# ettA Energy-dependent translational throttle protein EttA in Escherichia coli

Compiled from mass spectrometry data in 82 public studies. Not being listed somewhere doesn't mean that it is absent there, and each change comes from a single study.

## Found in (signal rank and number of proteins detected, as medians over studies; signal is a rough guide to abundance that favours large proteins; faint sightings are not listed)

- cultured cells (Escherichia coli with Escherichia virus T7) | rank 130 of 2700 (1 study)
- cultured cells | rank 200 of 1600 (65 studies, middle half 150 to 250)
- cultured cells (Escherichia coli with Piromyces finnis) | rank 200 of 1600 (1 study)
- biofilm | rank 230 of 2100 (2 studies, 120 to 340)
- cultured cells (Escherichia coli with Escherichia phage hildybeyeler) | rank 260 of 2400 (1 study)
- adhered cells | rank 240 of 1000 (1 study)
- cultured cells (Escherichia coli with Eggerthella lenta) | rank 350 of 1300 (1 study)
- biofilm (Proteus mirabilis with Escherichia coli) | rank 2000 of 5300 (1 study)
- biofilm (Proteus mirabilis with Escherichia coli with Enterococcus faecalis) | rank 2200 of 5700 (1 study)
- SNU-C5 cells (Homo sapiens with Escherichia coli) | rank 3800 of 9100 (1 study)

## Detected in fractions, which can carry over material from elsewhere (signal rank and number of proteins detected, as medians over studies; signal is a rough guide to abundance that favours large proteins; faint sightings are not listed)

- cultured cells, membrane vesicles, gradient fraction 8 | rank 77 of 2000 (1 study)
- cultured cells, membrane vesicles | rank 70 of 1500 (1 study)
- cultured cells, membrane vesicles, gradient fraction 10 | rank 66 of 1100 (1 study)
- cultured cells, membrane vesicles, gradient fraction 11 | rank 86 of 1900 (1 study)
- cultured cells, protein aggregates | rank 100 of 2400 (1 study)
- cultured cells, biomineralized gold nanoparticles | rank 37 of 230 (1 study)
- cultured cells, membrane vesicles, gradient fraction 7 | rank 110 of 2000 (1 study)
- cultured cells, membrane vesicles, gradient fraction 6 | rank 160 of 2000 (1 study)
- cultured cells, 30S ribosomal particles | rank 120 of 1000 (1 study)
- cultured cells, Tris-soluble fraction | rank 130 of 830 (1 study)
- culture medium (Escherichia phage lambda with Escherichia coli) | rank 190 of 1500 (1 study)
- cultured cells, membrane vesicles, gradient fraction 5 | rank 220 of 2000 (1 study)
- cultured cells, OOPS interphase | rank 160 of 1100 (1 study)
- cultured cells, 20S particles | rank 170 of 1100 (1 study)
- cultured cells, inclusion bodies | rank 180 of 1100 (1 study)
- cultured cells, membrane vesicles, gradient fraction 3 | rank 230 of 1600 (1 study)
- cultured cells, membranes | rank 230 of 1600 (2 studies, 150 to 310)
- cultured cells, soluble fraction | rank 270 of 2100 (1 study)
- cultured cells, membrane vesicles, gradient fraction 4 | rank 270 of 2000 (1 study)
- cultured cells, 50S ribosomal particles | rank 210 of 860 (1 study)
- cultured cells, insoluble fraction | rank 240 of 1100 (3 studies, 32 to 360)
- cultured cells, 40S particles | rank 230 of 1000 (1 study)
- cultured cells, soluble high molecular weight fraction | rank 400 of 1800 (1 study)

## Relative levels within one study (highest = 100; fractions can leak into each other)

- fractions of cultured cells: membrane vesicles, gradient fraction 8 100, membrane vesicles 100, membrane vesicles, gradient fraction 11 87, membrane vesicles, gradient fraction 10 85, down to membrane vesicles, gradient fraction 4 48
- fractions of cultured cells: Tris-soluble fraction 100, Tris/SDS-soluble fraction 11, Tris/Triton X-100-soluble fraction 2

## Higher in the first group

- human SNU-C5 colorectal cancer cells | EPEC-0 infection (2 h) vs uninfected | 5x (n=2)
- human SNU-C5 colorectal cancer cells | EPEC-1 infection (2 h) vs uninfected | 24x (n=2)
- human SNU-C5 colorectal cancer cells | EPEC-2 infection (2 h) vs uninfected | 20x (n=2)
- human SNU-C5 colorectal cancer cells | EPEC-1 TirAA infection (2 h) vs uninfected | 29x (n=2)

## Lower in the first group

- Escherichia coli BW25113 total proteome | combined ettA, uup, yheS and ybiT deletion vs wild type | quantified only in wild type (n=2)
- Escherichia coli K-12 MG1655 cells grown in Gutnick minimal medium and nitrogen-starved for 24 h | sdsR deletion vs wild type | 1.5x (n=3)

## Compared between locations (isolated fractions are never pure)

- Escherichia coli K-12 MG1655 cells grown in LB to early stationary phase | Tris/Triton X-100-soluble fraction vs Tris-soluble fraction | 19x lower (n=3)
- Escherichia coli K-12 MG1655 cells grown in LB to early stationary phase | Tris/SDS-soluble fraction vs Tris-soluble fraction | 8.8x lower (n=3)